Zea mays A0A804UF37 (Ribonuclease T(2))

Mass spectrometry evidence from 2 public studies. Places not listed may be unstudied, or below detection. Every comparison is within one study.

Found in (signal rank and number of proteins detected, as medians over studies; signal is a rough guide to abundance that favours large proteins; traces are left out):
- leaf; #200 of 1400 (2 studies, 36 to 360)

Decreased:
- low nitrogen (10% N) vs high nitrogen (100% N) [leaves of popcorn inbred line P2 (high nitrogen use efficiency) at V6 stage]: quantified only in P2 high N (n=3)
- low nitrogen (10% N) vs high nitrogen (100% N) [leaves of popcorn inbred line L80 (low nitrogen use efficiency) at V6 stage]: quantified only in L80 high N (n=3)
- PEG osmotic stress vs control in tolerant line [leaves of popcorn maize seedlings of the osmotic-tolerant inbred line 1824-2]: 3.2x (n=3)
- PEG osmotic stress vs control in sensitive line [leaves of popcorn maize seedlings of the osmotic-sensitive inbred line 1877-3]: 4.6x (n=3)